Title: Arabidopsis thaliana CDKB2-1 – Cyclin-dependent kinase B2-1

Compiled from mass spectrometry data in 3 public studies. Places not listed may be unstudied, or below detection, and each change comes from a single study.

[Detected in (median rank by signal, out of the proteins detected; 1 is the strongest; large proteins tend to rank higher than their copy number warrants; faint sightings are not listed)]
cell suspension culture; #2700 of 4800 (1 study)
seedling; #3400 of 5800 (1 study)
whole plant; #6900 of 10000 (1 study)

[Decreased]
light-grown vs dark-grown, in Arabidopsis thaliana cell suspension cultures: 2.3-fold (n=4)